== FIM5 Fimbrin-5 in Arabidopsis thaliana ==

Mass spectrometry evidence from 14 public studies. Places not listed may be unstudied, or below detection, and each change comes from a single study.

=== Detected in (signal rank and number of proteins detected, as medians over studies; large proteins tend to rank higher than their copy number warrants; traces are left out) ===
- mature pollen — rank 1300 of 3700 (1 study)
- whole plant — rank 2200 of 7700 (2 studies, 1600 to 2700)
- seedling — rank 2000 of 5400 (3 studies, 1800 to 2900)
- leaf — rank 1900 of 3700 (1 study)
- cultured cells — rank 2000 of 3500 (1 study)
- cell suspension culture — rank 2500 of 4800 (1 study)
- root — rank 3000 of 6600 (5 studies, 2200 to 4500)
- seed — rank 3700 of 7800 (1 study)

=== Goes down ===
- carbon starvation vs control with carbon, in Arabidopsis thaliana Col-0 plants: 2.3x (n=4)